**DNA polymerase epsilon catalytic subunit A (POL2A), Arabidopsis thaliana**

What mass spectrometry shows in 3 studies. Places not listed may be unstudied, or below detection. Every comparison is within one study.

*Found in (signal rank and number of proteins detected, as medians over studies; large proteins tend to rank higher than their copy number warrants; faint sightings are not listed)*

- embryo [no. 670 of 1900 (1 study)]
- seedling [no. 3400 of 5800 (1 study)]

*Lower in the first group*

- lon1-1 mutant vs wild type Col-0 [8-day-old dark-grown seedlings of Arabidopsis thaliana]: 3× (n=3)